CL 18:2_18:2_18:1_18:1

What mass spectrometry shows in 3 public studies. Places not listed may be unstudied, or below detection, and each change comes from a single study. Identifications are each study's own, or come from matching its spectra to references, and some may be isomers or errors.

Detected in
* blood plasma (Homo sapiens)	1 study
* cerebrospinal fluid (Homo sapiens)	1 study
* blood plasma (Rattus norvegicus)	1 study